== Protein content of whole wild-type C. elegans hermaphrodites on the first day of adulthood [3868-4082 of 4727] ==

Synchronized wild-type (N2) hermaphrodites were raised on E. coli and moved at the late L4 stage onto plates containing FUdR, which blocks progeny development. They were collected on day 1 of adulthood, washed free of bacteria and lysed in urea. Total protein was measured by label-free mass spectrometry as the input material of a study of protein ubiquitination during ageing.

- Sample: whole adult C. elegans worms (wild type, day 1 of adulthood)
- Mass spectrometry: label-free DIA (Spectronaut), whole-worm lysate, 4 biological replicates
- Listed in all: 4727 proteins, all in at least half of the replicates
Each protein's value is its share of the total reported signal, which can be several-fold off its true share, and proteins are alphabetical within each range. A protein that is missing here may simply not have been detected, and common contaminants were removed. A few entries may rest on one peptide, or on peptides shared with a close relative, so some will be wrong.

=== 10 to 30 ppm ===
- WD repeat-containing protein 55 (3E324) [G5EEZ4]
- AMP-Activated Kinase Beta subunit (aakb-1) [Q9XUY2]
- ACyLtransferase-like (acl-3) [Q23598]
- Asparagine Linked Glycosylation (ALG) homolog, Nematode (algn-2) [Q19265]
- Acid ceramidase (asah-1) [O45686]
- Autophagy-related protein 5 (atg-5) [Q3V5I7]
- AuTophaGy (Yeast Atg homolog) (atg-7) [G5EBK4]
- Uncharacterized protein B0361.3 (B0361.3) [Q7JPQ6]
- Major facilitator superfamily (MFS) profile domain-containing protein (C01B4.7) [G5EDZ6]
- NADP-dependent oxidoreductase domain-containing protein (C01G5.5) [Q17568]
- KRR1 small subunit processome component (C05C8.2) [O16311]
- mannose-6-phosphate isomerase (C05C8.7) [O16315]
- Uncharacterized protein C06E1.9 (C06E1.9) [P34304]
- Queuosine 5'-phosphate N-glycosylase/hydrolase (C11D2.4) [O45069]
- RRM domain-containing protein (C30B5.4) [Q18318]
- Inhibitor_I29 domain-containing protein (C33G8.4) [Q18399]
- Uncharacterized Golgi apparatus membrane protein-like protein C34D4.4 (C34D4.4) [Q18449]
- Ubiquinol-cytochrome c chaperone domain-containing protein (C35D10.5) [Q18485]
- Peptidase M20 dimerisation domain-containing protein (C44E12.1) [Q18621]
- NudC domain-containing protein 1 (C44E4.5) [A6PVA1]
- Protein FAM50 homolog (C47E8.4) [Q18691]
- Mitochondrial import inner membrane translocase subunit tim-22 (C47G2.3) [Q9NAQ9]
- Cell death abnormality protein 1 (ced-1) [Q9XWD6]
- WD_REPEATS_REGION domain-containing protein (CELE_F02E9.10) [A5Z2V7]
- PH domain-containing protein (CELE_F11D5.1) [H2KZQ0]
- ShKT domain-containing protein (CELE_F15A4.6) [O17815]
- Major facilitator superfamily (MFS) profile domain-containing protein (CELE_F17C11.12) [G5EBT8]
- Serum response factor-binding protein 1 (CELE_F18C12.3) [G5EFM7]
- EGF-like domain-containing protein (CELE_F21A3.3) [O17829]
- Small-subunit processome (CELE_F27C1.6) [P91280]
- TCTP domain-containing protein (CELE_F29C6.1) [G5ECA2]
- Lipoprotein (CELE_F30A10.13) [A5Z2U8]
- Sugar phosphate phosphatase (CELE_F31D4.2) [O45417]
- FMRF-Like Peptide (CELE_F32H5.3) [O62210]
- PLCXc domain-containing protein (CELE_F38E9.1) [Q20177]
- Uncharacterized protein (CELE_F40G9.5) [C0Z1Y6]
- FMN hydroxy acid dehydrogenase domain-containing protein (CELE_F41E6.5) [B1GRK5]
- KfrA_N domain-containing protein (CELE_F45E1.1) [Q09984]
- DUF19 domain-containing protein (CELE_F54E4.3) [Q93786]
- ZP domain-containing protein (CELE_F54F7.2) [Q20789]
- Midasin (CELE_F55F10.1) [L8E6W9]
- Uncharacterized protein (CELE_F59A2.2) [B6VQ41]
- C6 domain-containing protein (CELE_F59A6.12) [Q2V4S7]
- START domain-containing protein (CELE_H35B03.1) [Q9TYZ4]
- Ribonuclease P protein subunit p30 (CELE_H35B03.2) [V6CJB4]
- VWFA domain-containing protein (CELE_H43E16.1) [Q9N5K0]
- HUN domain-containing protein (CELE_K03B4.2) [Q21173]
- PARP-type domain-containing protein (CELE_K07C5.3) [Q21275]
- Clc-like protein (CELE_K10D6.2) [O45669]
- FHA domain-containing protein (CELE_M4.1) [U4PEB6]
- Aminopeptidase P N-terminal domain-containing protein (CELE_R119.2) [O61710]
- CRAL-TRIO domain-containing protein (CELE_T03F7.7) [Q8I4G3]
- Major facilitator superfamily (MFS) profile domain-containing protein (CELE_T12B3.2) [Q9UAW9]
- Major sperm protein (CELE_T22B3.3) [Q22660]
- HotDog ACOT-type domain-containing protein (CELE_T22B7.7) [Q23044]
- Uncharacterized protein (CELE_T23F2.2) [H2KZG3]
- Charged multivesicular body protein 7 (CELE_T24B8.2) [Q22718]
- Nucleoside-diphosphate kinase (CELE_W04E12.7) [G5EE34]
- Elongator complex protein 5 (CELE_W09B6.4) [A0A131MBG4]
- Purple acid phosphatase (CELE_Y105C5B.15) [A0A078BQP7]
- WD_REPEATS_REGION domain-containing protein (CELE_Y105E8A.8) [Q8WQB4]
- Activin_recp domain-containing protein (CELE_Y106G6D.8) [Q7K7C1]
- LUC7 related splicing factor homolog (CELE_Y119D3B.12) [H2L0S8]
- Toxin (CELE_Y22D7AR.10) [Q9BKX4]
- Methyltransferase-like 26 (CELE_Y26E6A.3) [Q7YWR7]
- Transmembrane protein (CELE_Y37H2A.14) [A5PEY0]
- tRNA pseudouridine(55) synthase (CELE_Y48C3A.20) [Q9U287]
- RAD50-interacting protein 1 (CELE_Y49E10.21) [E1B6W2]
- Major facilitator superfamily (MFS) profile domain-containing protein (CELE_Y51A2D.18) [Q9XXQ4]
- protein-disulfide reductase (CELE_Y52E8A.3) [Q9N3H9]
- Mitochondrial genome maintenance exonuclease 1 (CELE_Y54F10AR.2) [Q9N3C2]
- Thioredoxin-like protein (CELE_Y54G2A.75) [L8E6I4]
- Secreted protein (CELE_Y57G7A.1) [O76628]
- MATH domain-containing protein (CELE_Y59A8B.12) [Q9NEQ5]
- IMV envelope protein (CELE_Y66A7A.7) [G5EDQ7]
- ATP-dependent DNA helicase (CELE_Y69H2.7) [K8F7X9]
- Protein BFR2 (CELE_Y73E7A.2) [Q9GUM5]
- tRNA (32-2'-O)-methyltransferase regulator THADA (CELE_Y92H12A.5) [Q2AAB7]
- MTTase N-terminal domain-containing protein (CELE_Y92H12BL.4) [Q9BKW0]
- Proteoglycan 4 (CELE_ZC449.5) [Q23330]
- T20D4.11-like domain-containing protein (CELE_ZK105.1) [Q965Z4]
- Uncharacterized protein (CELE_ZK1193.4) [Q23412]
- NADH:flavin oxidoreductase/NADH oxidase N-terminal domain-containing protein (CELE_ZK742.4) [Q23091]
- Calexcitin-1 (cex-1) [Q10131]
- CDC50 family protein chat-1 (chat-1) [H2L0H3]
- CHImaeriN (Rac-GTPase-activating protein) homolog (chin-1) [Q965N4]
- C-type LECtin (clec-196) [Q9XVT9]
- C-type LECtin (clec-222) [O62024]
- COLlagen (col-95) [Q86MP1]
- Chondroitin proteoglycan 3 (cpg-3) [Q21771]
- CYclophyliN (cyn-16) [Q9XXI7]
- Peptidyl-prolyl cis-trans isomerase 4 (cyn-4) [P52012]
- CYtochrome P450 family (cyp-34a9) [H2KY68]
- Cholesterol 7-desaturase (daf-36) [Q17938]
- Delta(24)-sterol reductase homolog dhcr-24 (dhcr-24) [O17397]
- DNA polymerase alpha subunit B (div-1) [Q21625]
- DihydroUridine Synthase two homolog (dus-2) [Q9XWJ9]
- Rab GTPase-activating protein eat-17 (eat-17) [S6F527]
- EEA1 (eea-1) [G5ED80]
- Leucine-rich repeat-containing protein egg-6 (egg-6) [P90920]
- Translation initiation factor eIF2B subunit gamma (eif-2Bgamma) [P80361]
- Exosome complex component CSL4 homolog (exos-1) [Q9XXD2]
- EXOSome (Multiexonuclease complex) component (exos-4.2) [Q9N4P9]
- Probable phospholipase D F09G2.8 (F09G2.8) [O17405]
- Putative folylpolyglutamate synthase (F25B5.6) [Q09509]
- Uncharacterized peptidase C1-like protein F26E4.3 (F26E4.3) [P90850]
- Uncharacterized protein F42H10.2 (F42H10.2) [P34415]
- Uncharacterized protein F52C9.3 (F52C9.3) [Q10123]
- Fatty Acid Amide Hydrolase homolog (faah-2) [Q17447]
- Putative RNA-binding protein EEED8.10 (fbxl-3) [Q09299]
- Protein phosphatase fem-2 (fem-2) [P49594]
- FUMarase (fum-1) [Q8ITZ0]
- Gastrulation defective protein 1 (gad-1) [O16519]
- GRIP and coiled-coil domain-containing protein 2 (gcc-2) [P34562]
- Cytoplasmic FMR1-interacting protein homolog (gex-2) [O44518]
- GEI-4 (Four) Interacting protein (gfi-2) [P90902]
- Poly(A) RNA polymerase gld-2 (gld-2) [O17087]
- Trehalose-phosphatase (gob-1) [Q9XTQ5]
- Serine/threonine-protein phosphatase PP1-gamma (gsp-3/gsp-4) [O02658]
- Glutathione s-transferase kappa 2 (gstk-2) [Q18973]
- HEXosaminidase (hex-3) [G5EDG9]
- HID-1 (hid-1) [G5EG65]
- Histone H1.X (hil-1) [Q18336]
- Beta-catenin-like protein hmp-2 (hmp-2) [O44326]
- Protein kinase domain-containing protein (hpo-11) [G5ED17]
- PB1 domain-containing protein (hpo-35) [Q93726]
- ImmunoGlobulin-like Cell adhesion Molecule family (igcm-3) [A7LPD6]
- Bifunctional lysine-specific demethylase and histidyl-hydroxylase NO66 (jmjc-1) [O01658]
- Probable ubiquitin carboxyl-terminal hydrolase K02C4.3 (K02C4.3) [Q09931]
- Beta-LACTamase domain containing (lact-3) [Q21569]
- Beta-LACTamase domain containing (lact-4) [Q21523]
- LARP (RNA binding La related protein) homolog (larp-5) [H2KZU0]
- Leucyl Amino-acyl tRNA Synthetase (lars-2) [Q23511]
- E3 ubiquitin-protein ligase makorin (lep-2) [Q9N373]
- Target of rapamycin homolog (let-363) [Q95Q95]
- Tat-binding homolog 7 (lex-1) [P54816]
- CABIT domain-containing protein (lin-24) [Q17410]
- Ras-associating domain-containing protein (lin-33) [Q9TYQ5]
- Uncharacterized protein (lin-37) [Q23482]
- Lipase (lipl-7) [O17766]
- Endoplasmic reticulum junction formation protein lunapark-1 (lnp-1) [Q17667]
- ELRR (Extracellular Leucine-Rich Repeat) ONly (lron-10) [Q9XX25]
- STI1 domain-containing protein (lsy-22) [A7LPI4]
- Lysophospholipid acyltransferase (mboa-3) [G5EC53]
- Calcium uniporter protein, mitochondrial (mcu-1) [Q21121]
- MAD (Yeast Mitosis arrest DeFicient) related (mdf-1) [G5EFM0]
- Alpha-tubulin N-acetyltransferase 1 (mec-17) [O45100]
- Dual specificity mitogen-activated protein kinase kinase mek-1 (mek-1) [Q21307]
- Microfibrillar-associated protein 1 (mfap-1) [Q93712]
- Mitotic chromosome and X-chromosome-associated protein mix-1 (mix-1) [Q09591]
- Peroxidase mlt-7 (mlt-7) [Q23490]
- Uncharacterized protein (mlt-8) [O02106]
- Protein moa-2 (moa-2) [Q09215]
- MOB-like protein phocein (mob-4) [P34349]
- Probable pre-mRNA-splicing factor ATP-dependent RNA helicase mog-5 (mog-5) [Q09530]
- Uncharacterized protein (mrp-3) [Q19048]
- Na-K-Cl Cotransporter homolog (nkcc-1) [G5EEQ4]
- Nuclear Pore complex Protein (npp-3) [Q21436]
- Oxysterol-binding protein (obr-4) [O01686]
- UDP-N-acetylglucosamine--peptide N-acetylglucosaminyltransferase (ogt-1) [O18158]
- Na(+)/H(+) exchanger protein 7 (pbo-4) [G5EBK1]
- Pyruvate Dehydrogenase Phosphatase homolog (pdp-1) [Q9N4M0]
- P-GlycoProtein related (pgp-9) [G5EG58]
- Pharyngeal muscle protein 2 (phm-2) [O62203]
- Protein kinase C-like 3 (pkc-3) [Q19266]
- Protein Kinase N (PKN) homolog (pkn-1) [G5EFX2]
- Peptide-N(4)-(N-acetyl-beta-glucosaminyl)asparagine amidase (png-1) [Q9TW67]
- ParaPleGiN AAA protease family (ppgn-1) [G5EDB6]
- PQBP1 (Polyglutamine tract-binding neurodegeneration protein) homolog (pqbp-1.1) [O16786]
- Yeast PRP (Splicing factor) related (prp-17) [O44729]
- Tyrosine-protein phosphatase non-receptor type ptp-2 (ptp-2) [G5EC24]
- Putative 6-pyruvoyl tetrahydrobiopterin synthase (ptps-1) [O02058]
- Pumilio domain-containing protein 5 (puf-5) [Q20757]
- PDGF/VEGF growth factor related (pvf-1) [Q9N413]
- ATP-dependent RNA helicase A (rha-1) [Q22307]
- Serine/threonine-protein kinase RIO2 (riok-2) [Q95Q34]
- Regulator of microtubule dynamics protein 1 (rmd-1) [P34560]
- RNP (RRM RNA binding domain) containing (rnp-8) [O61711]
- RNA Polymerase II (B) subunit (rpb-3) [Q93338]
- BUB1 N-terminal domain-containing protein (san-1) [O02053]
- Dual specificity mitogen-activated protein kinase kinase sek-1 (sek-1) [G5EDF7]
- Histone-lysine N-methyltransferase set-18 (set-18) [Q8I4F7]
- Histone-lysine N-methyltransferase set-9 (set-9) [O44498]
- Suppressor with Morphological effect on Genitalia (smg-3) [C2BR97]
- SPONdin (Extracellular matrix glycoprotein) family (spon-1) [Q19305]
- SaPosin-like Protein family (spp-15) [Q9BIC4]
- SaPosin-like Protein family (spp-2) [Q8MPX7]
- Helicase ssl-1 (ssl-1) [Q9NEL2]
- SUppressor-of-Forked (Drosophila) homolog (suf-1) [Q19866]
- SYMpleKin cleavage and polyadenylation factor (symk-1) [O16929]
- Uncharacterized protein (tag-322) [Q18407]
- RNA polymerase II-associated factor 1 homolog (tag-343) [Q1XFY2]
- Tyrosine aminotransferase (tatn-1) [Q93703]
- THO Complex (Transcription factor/nuclear export) subunit (thoc-2) [Q18033]
- TIA-1/TIAL RNA binding protein homolog (tiar-2) [Q9U2F5]
- DNA topoisomerase 1 (top-1) [O17966]
- Trehalase (tre-1) [G5EC40]
- ASC-1 (trip-4) [G5EDK1]
- TeTratriCopeptide repeat domain protein related (ttc-37) [Q9BKR2]
- Transthyretin-like protein 3 (ttr-3) [P34499]
- Ubiquitin carboxyl-terminal hydrolase (ubh-2) [Q8MNY0]
- UDP-GlucuronosylTransferase (ugt-2) [Q17404]
- AP-1 complex subunit mu-1-I (unc-101) [P35602]
- Protein unc-119 (unc-119) [Q10658]
- Protein unc-50 (unc-50) [Q10045]
- Zinc finger protein unc-98 (unc-98) [Q19203]
- V-type proton ATPase 116 kDa subunit a 4 (vha-7) [B2MZD0]
- Vacuolar protein sorting-associated protein 33A (vps-33.1) [P34260]
- Serine/threonine-protein kinase VRK1 (vrk-1) [Q19848]
- Putative alpha-L-fucosidase (W03G11.3) [P49713]
- WRB (Human W(Tryptophan)-Rich Basic nuclear protein) homolog (wrb-1) [G4S708]
- EXPOrtin (Nuclear export receptor) (xpo-3) [Q9GYQ7]
- Tyrosine--tRNA ligase (yars-2) [H2KZL6]
- Uncharacterized protein ZK512.8 (ZK512.8) [P34646]
- Matrix metalloproteinase-C (zmp-3) [G5EBU3]